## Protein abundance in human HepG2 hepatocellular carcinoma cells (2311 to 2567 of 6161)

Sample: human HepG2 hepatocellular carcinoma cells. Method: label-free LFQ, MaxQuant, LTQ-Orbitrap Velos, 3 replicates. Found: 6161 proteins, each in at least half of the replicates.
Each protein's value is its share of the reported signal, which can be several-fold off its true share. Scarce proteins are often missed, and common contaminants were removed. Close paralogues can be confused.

Rank	Gene	Protein name	Abundance (ppm)
2311	B7Z6D1	cDNA FLJ57430, highly similar to DNA-directed RNA polymerase II 33 kDa polypeptide (EC 2.7.7.6)	62
2312	KIF13B	Putative uncharacterized protein KIF13B	62
2313	MAIP1	m-AAA protease-interacting protein 1, mitochondrial	62
2314	PPME1	Protein phosphatase methylesterase 1	62
2315	DCAF7	DDB1- and CUL4-associated factor 7	62
2316	NAXD	ATP-dependent (S)-NAD(P)H-hydrate dehydratase	62
2317	STXBP2	Syntaxin-binding protein 2	62
2318	MAPK8	Mitogen-activated protein kinase 8	62
2319	RPIA	Ribose-5-phosphate isomerase	62
2320	TRMT6	tRNA (adenine(58)-N(1))-methyltransferase non-catalytic subunit TRM6	62
2321	METTL1	tRNA (guanine-N(7)-)-methyltransferase	62
2322	PCM1	Pericentriolar material 1 protein	62
2323	PUS7	Pseudouridylate synthase 7 homolog	62
2324	UBE4B	Ubiquitin conjugation factor E4 B	62
2325	UGT2B17/UGT2B15	UDP-glucuronosyltransferase 2B17	62
2326	CHTOP	Chromatin target of PRMT1 protein	61
2327	TNPO2	Transportin-2	61
2328	QKI	KH domain-containing RNA-binding protein QKI	61
2329	SUMF2	Inactive C-alpha-formylglycine-generating enzyme 2	61
2330	TUBB6	Tubulin beta-6 chain	61
2331	RAI14	Ankycorbin	61
2332	PGP	Glycerol-3-phosphate phosphatase	61
2333	FECH	Ferrochelatase, mitochondrial	61
2334	HDHD3	Haloacid dehalogenase-like hydrolase domain-containing protein 3	61
2335	CHERP	Calcium homeostasis endoplasmic reticulum protein	61
2336	ZC3H15	Zinc finger CCCH domain-containing protein 15	61
2337	IER3IP1	Immediate early response 3-interacting protein 1	61
2338	NIT2	Omega-amidase NIT2	61
2339	MVK	Mevalonate kinase	61
2340	JAGN1	Protein jagunal homolog 1	61
2341	NSUN4	5-cytosine rRNA methyltransferase NSUN4	61
2342	CLTB	Clathrin light chain B	61
2343	CLCC1	Chloride channel CLIC-like protein 1	61
2344	TMPO	Lamina-associated polypeptide 2, isoform alpha	61
2345	PDS5A	Sister chromatid cohesion protein PDS5 homolog A	61
2346	NDUFB6	NADH dehydrogenase [ubiquinone] 1 beta subcomplex subunit 6	60
2347	HMGA1	High mobility group protein HMG-I/HMG-Y	60
2348	RIC8A	Chaperone Ric-8A	60
2349	GRSF1	G-rich sequence factor 1	60
2350	NDUFB8	NADH dehydrogenase [ubiquinone] 1 beta subcomplex subunit 8, mitochondrial	60
2351	LEMD2	LEM domain-containing protein 2	60
2352	VPS4B	Vacuolar protein sorting-associated protein 4B	60
2353	ALG5	Dolichyl-phosphate beta-glucosyltransferase	60
2354	CHLSN	Protein cholesin	60
2355	PIN1	Peptidyl-prolyl cis-trans isomerase NIMA-interacting 1	60
2356	HTT	Huntingtin	60
2357	RRP1	Ribosomal RNA processing protein 1 homolog A	60
2358	ATAD3B	ATPase family AAA domain-containing protein 3B	60
2359	UFC1	Ubiquitin-fold modifier-conjugating enzyme 1	60
2360	MLYCD	Malonyl-CoA decarboxylase, mitochondrial	60
2361	NEK9	Serine/threonine-protein kinase Nek9	60
2362	SUMO1	Small ubiquitin-related modifier 1	60
2363	ARF5	ADP-ribosylation factor 5	59
2364	PSMG4	Proteasome assembly chaperone 4	59
2365	LRRC1	Leucine-rich repeat-containing protein 1	59
2366	TARS2	Threonine--tRNA ligase, mitochondrial	59
2367	ITSN2	Intersectin-2	59
2368	C9J8D9		59
2369	NUDT16L1	Tudor-interacting repair regulator protein	59
2370	GGPS1	Geranylgeranyl pyrophosphate synthase	59
2371	C6orf120	UPF0669 protein C6orf120	59
2372	TRIP11	Thyroid receptor-interacting protein 11	59
2373	ZC3HC1	Zinc finger C3HC-type protein 1	59
2374	TBC1D24	TBC1 domain family member 24	59
2375	VPS4A	Vacuolar protein sorting-associated protein 4A	59
2376	NUP37	Nucleoporin Nup37	59
2377	ACAA1	3-ketoacyl-CoA thiolase, peroxisomal	59
2378	CSK	Tyrosine-protein kinase CSK	59
2379	MYADM	Myeloid-associated differentiation marker	59
2380	ELP3	Elongator complex protein 3	59
2381	ATM	Serine-protein kinase ATM	59
2382	ACADS	Short-chain specific acyl-CoA dehydrogenase, mitochondrial	59
2383	SLK	STE20-like serine/threonine-protein kinase	59
2384	TMA16	Translation machinery-associated protein 16	58
2385	ELMO2	Engulfment and cell motility protein 2	58
2386	VPS45	Vacuolar protein sorting-associated protein 45	58
2387	PRP4K	Serine/threonine-protein kinase PRP4 homolog	58
2388	ZFR	Zinc finger RNA-binding protein	58
2389	SQSTM1	Sequestosome-1	58
2390	MRPS18B	Small ribosomal subunit protein mS40	58
2391	PNO1	RNA-binding protein PNO1	58
2392	WBP11	WW domain-binding protein 11	58
2393	NFU1	NFU1 iron-sulfur cluster scaffold homolog, mitochondrial	58
2394	TBC1D15	TBC1 domain family member 15	58
2395	TSG101	Tumor susceptibility gene 101 protein	58
2396	PIK3R4	Phosphoinositide 3-kinase regulatory subunit 4	58
2397	TXNRD2	Thioredoxin reductase 2, mitochondrial	58
2398	S100A11	Protein S100-A11	58
2399	CNN2	Calponin-2	58
2400	SLC1A4	Neutral amino acid transporter A	58
2401	MAP2K3	Dual specificity mitogen-activated protein kinase kinase 3	58
2402	PSMB8	Proteasome subunit beta type-8	58
2403	SETD3	Actin-histidine N-methyltransferase	58
2404	DCTN4	Dynactin subunit 4	58
2405	MRPS14	Small ribosomal subunit protein uS14m	58
2406	XPO4	Exportin-4	58
2407	RCOR1	REST corepressor 1	58
2408	PGC	Gastricsin	58
2409	DYNLL2	Dynein light chain 2, cytoplasmic	58
2410	LMO7	LIM domain only protein 7	58
2411	PDXP	Chronophin	58
2412	SCYL1	N-terminal kinase-like protein	57
2413	SUPT5H	Transcription elongation factor SPT5	57
2414	RRP7A	Ribosomal RNA-processing protein 7 homolog A	57
2415	DLGAP4	Disks large-associated protein 4	57
2416	GAPVD1	GTPase-activating protein and VPS9 domain-containing protein 1	57
2417	TMX2	Thioredoxin-related transmembrane protein 2	57
2418	NUP153	Nuclear pore complex protein Nup153	57
2419	ASMTL	Probable bifunctional dTTP/UTP pyrophosphatase/methyltransferase protein	57
2420	MRPL41	Large ribosomal subunit protein mL41	57
2421	IMPA1	Inositol monophosphatase 1	57
2422	TRNT1	CCA tRNA nucleotidyltransferase 1, mitochondrial	57
2423	POLDIP2	Polymerase delta-interacting protein 2	57
2424	SRP19	Signal recognition particle 19 kDa protein	57
2425	NUDT9	ADP-ribose pyrophosphatase, mitochondrial	57
2426	MTHFS	5-formyltetrahydrofolate cyclo-ligase	57
2427	SNRPGP15/SNRPG	Putative small nuclear ribonucleoprotein G-like protein 15	57
2428	TRIP12	E3 ubiquitin-protein ligase TRIP12	57
2429	GRIPAP1	GRIP1-associated protein 1	57
2430	LRRC40	Leucine-rich repeat-containing protein 40	57
2431	ATP5PF	ATP synthase peripheral stalk subunit F6, mitochondrial	57
2432	FAM98B	Protein FAM98B	56
2433	ERCC4	DNA repair endonuclease XPF	56
2434	MRPL17	Large ribosomal subunit protein bL17m	56
2435	CWC27	Spliceosome-associated protein CWC27 homolog	56
2436	FER	Tyrosine-protein kinase Fer	56
2437	CSNK1A1/CSNK1A1L	Casein kinase I isoform alpha	56
2438	PCIF1	mRNA (2'-O-methyladenosine-N(6)-)-methyltransferase	56
2439	CPSF7	Cleavage and polyadenylation specificity factor subunit 7	56
2440	MRPL50	Large ribosomal subunit protein mL50	56
2441	PGGT1B	Geranylgeranyl transferase type-1 subunit beta	56
2442	PITPNA	Phosphatidylinositol transfer protein alpha isoform	56
2443	MORC3	MORC family CW-type zinc finger protein 3	56
2444	SUCLG1	Succinate--CoA ligase [ADP/GDP-forming] subunit alpha, mitochondrial	56
2445	TRMT5	tRNA (guanine(37)-N(1))-methyltransferase	56
2446	DYNLT1	Dynein light chain Tctex-type 1	56
2447	HMGCL	Hydroxymethylglutaryl-CoA lyase, mitochondrial	56
2448	LYPLAL1	Lysophospholipase-like protein 1	56
2449	DCTN3	Dynactin subunit 3	56
2450	AJUBA	LIM domain-containing protein ajuba	56
2451	LACTB2	Endoribonuclease LACTB2	56
2452	TIA1	Cytotoxic granule associated RNA binding protein TIA1	56
2453	DHX36	ATP-dependent DNA/RNA helicase DHX36	56
2454	EXOSC9	Exosome complex component RRP45	56
2455	ZCCHC8	Zinc finger CCHC domain-containing protein 8	55
2456	MRPL47	Large ribosomal subunit protein uL29m	55
2457	ATP5ME	ATP synthase F(0) complex subunit e, mitochondrial	55
2458	AARS2	Alanine--tRNA ligase, mitochondrial	55
2459	DNTTIP2	Deoxynucleotidyltransferase terminal-interacting protein 2	55
2460	PURB	Transcriptional regulator protein Pur-beta	55
2461	NFS1	Cysteine desulfurase	55
2462	SYAP1	Synapse-associated protein 1	55
2463	UFD1	Ubiquitin recognition factor in ER-associated degradation protein 1	55
2464	NUDT15	Nucleotide triphosphate diphosphatase NUDT15	55
2465	GYG1	Glycogenin-1	55
2466	ATG5	Autophagy protein 5	55
2467	YTHDF3	YTH domain-containing family protein 3	55
2468	ARHGEF2	Rho guanine nucleotide exchange factor 2	55
2469	GIPC2	PDZ domain-containing protein GIPC2	55
2470	RBM12B	RNA-binding protein 12B	55
2471	GUF1	Translation factor GUF1, mitochondrial	55
2472	ZMYM3	Zinc finger MYM-type protein 3	55
2473	H6PD	GDH/6PGL endoplasmic bifunctional protein	55
2474	DMAC2L	ATP synthase subunit s, mitochondrial	55
2475	STK4	Serine/threonine-protein kinase 4	54
2476	PCYT1A	Choline-phosphate cytidylyltransferase A	54
2477	UBE2H	Ubiquitin-conjugating enzyme E2 H	54
2478	TIAL1	Nucleolysin TIAR	54
2479	VCPIP1	Deubiquitinating protein VCPIP1	54
2480	CDIPT	CDP-diacylglycerol--inositol 3-phosphatidyltransferase	54
2481	RBM27	RNA-binding protein 27	54
2482	TBL1XR1	F-box-like/WD repeat-containing protein TBL1XR1	54
2483	SDF2	Stromal cell-derived factor 2	54
2484	WASHC5	WASH complex subunit 5	54
2485	LRWD1	Leucine-rich repeat and WD repeat-containing protein 1	54
2486	DHRS4	Dehydrogenase/reductase SDR family member 4	54
2487	ELOVL5	Very long chain fatty acid elongase 5	54
2488	ABHD12	Lysophosphatidylserine lipase ABHD12	54
2489	PIK3C2A	Phosphatidylinositol 4-phosphate 3-kinase C2 domain-containing subunit alpha	54
2490	EXOSC3	Exosome complex component RRP40	54
2491	BAZ1A	Bromodomain adjacent to zinc finger domain protein 1A	54
2492	PHKB	Phosphorylase b kinase regulatory subunit beta	54
2493	SMNDC1	Survival of motor neuron-related-splicing factor 30	54
2494	ISG15	Ubiquitin-like protein ISG15	54
2495	HSPA12A	Heat shock 70 kDa protein 12A	54
2496	RHEB	GTP-binding protein Rheb	54
2497	UBR2	E3 ubiquitin-protein ligase UBR2	54
2498	POLG	DNA polymerase subunit gamma-1	54
2499	TBK1	Serine/threonine-protein kinase TBK1	54
2500	UTP3	Something about silencing protein 10	53
2501	SERPINA5	Plasma serine protease inhibitor	53
2502	MRPL24	Large ribosomal subunit protein uL24m	53
2503	LNPK	Endoplasmic reticulum junction formation protein lunapark	53
2504	EIF4G3	Eukaryotic translation initiation factor 4 gamma 3	53
2505	CDV3	Protein CDV3 homolog	53
2506	RPL35	Large ribosomal subunit protein uL29	53
2507	DCUN1D5	DCN1-like protein 5	53
2508	PUS10	tRNA pseudouridine synthase Pus10	53
2509	PPP4R2	Serine/threonine-protein phosphatase 4 regulatory subunit 2	53
2510	CCDC12	Coiled-coil domain-containing protein 12	53
2511	VPS33B	Vacuolar protein sorting-associated protein 33B	53
2512	NIPSNAP2	Protein NipSnap homolog 2	53
2513	TRAPPC4	Trafficking protein particle complex subunit 4	53
2514	MRPL28	Large ribosomal subunit protein bL28m	53
2515	SAP18	Histone deacetylase complex subunit SAP18	53
2516	CLDN1	Claudin-1	52
2517	PPP6C	Serine/threonine-protein phosphatase 6 catalytic subunit	52
2518	POLG2	DNA polymerase subunit gamma-2	52
2519	ESRP1	Epithelial splicing regulatory protein 1	52
2520	STK38L	Serine/threonine-protein kinase 38-like	52
2521	GNAQ	Guanine nucleotide-binding protein G(q) subunit alpha	52
2522	RPP30	Ribonuclease P protein subunit p30	52
2523	GPHN	Gephyrin	52
2524	CTSH	Pro-cathepsin H	52
2525	A1CF	APOBEC1 complementation factor	52
2526	ERGIC2	Endoplasmic reticulum-Golgi intermediate compartment protein 2	52
2527	EXOSC5	Exosome complex component RRP46	52
2528	NT5C3A	Cytosolic 5'-nucleotidase 3A	52
2529	CCNY	Cyclin-Y	52
2530	TXNDC9	Thioredoxin domain-containing protein 9	52
2531	GCA	Grancalcin	52
2532	PI4K2A	Phosphatidylinositol 4-kinase type 2-alpha	52
2533	CLIP1	CAP-Gly domain-containing linker protein 1	51
2534	RAVER1	Ribonucleoprotein PTB-binding 1	51
2535	NFKB1	Nuclear factor NF-kappa-B p105 subunit	51
2536	MIEN1	Migration and invasion enhancer 1	51
2537	NHP2	H/ACA ribonucleoprotein complex subunit 2	51
2538	ANKFY1	Rabankyrin-5	51
2539	GNL2	Nucleolar GTP-binding protein 2	51
2540	FAM114A1	Protein NOXP20	51
2541	EXOC3	Exocyst complex component 3	51
2542	PLD1	Phospholipase D1	51
2543	SLC30A7	Zinc transporter 7	51
2544	MYCBP	c-Myc-binding protein	51
2545	LMF2	Lipase maturation factor 2	51
2546	RAD21	Double-strand-break repair protein rad21 homolog	51
2547	INTS3	Integrator complex subunit 3	51
2548	TASOR2	Protein TASOR 2	51
2549	PRKAA1	5'-AMP-activated protein kinase catalytic subunit alpha-1	51
2550	SLC25A12	Electrogenic aspartate/glutamate antiporter SLC25A12, mitochondrial	51
2551	RUFY1	RUN and FYVE domain-containing protein 1	51
2552	SYPL1	Synaptophysin-like protein 1	51
2553	ARPC5L	Actin-related protein 2/3 complex subunit 5-like protein	51
2554	PTK2	Focal adhesion kinase 1	50
2555	TXLNG	Gamma-taxilin	50
2556	CELF1	CUGBP Elav-like family member 1	50
2557	CHD1	Chromodomain-helicase-DNA-binding protein 1	50
2558	DIS3L2	DIS3-like exonuclease 2	50
2559	FKBP15	FK506-binding protein 15	50
2560	NT5DC2	5'-nucleotidase domain-containing protein 2	50
2561	CBX1	Chromobox protein homolog 1	50
2562	TRMT1L	tRNA (guanine(27)-N(2))-dimethyltransferase	50
2563	IDH3G	Isocitrate dehydrogenase [NAD] subunit gamma, mitochondrial	50
2564	QRICH1	Transcriptional regulator QRICH1	50
2565	MT-CO1	Cytochrome c oxidase subunit 1	50
2566	PFKP	ATP-dependent 6-phosphofructokinase, platelet type	50
2567	ARRB1	Beta-arrestin-1	50